Title: TRIM3 (Tripartite motif containing 3) in Chlorocebus sabaeus

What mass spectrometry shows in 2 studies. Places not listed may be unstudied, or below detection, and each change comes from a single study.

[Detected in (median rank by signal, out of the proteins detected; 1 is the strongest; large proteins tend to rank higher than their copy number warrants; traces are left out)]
• Vero E6 cells; rank 2700 of 4000 (1 study)
• Vero E6 cells (Chlorocebus sabaeus with Severe acute respiratory syndrome coronavirus 2); rank 3000 of 4300 (1 study)
• COS-7 cells; rank 5300 of 7900 (1 study)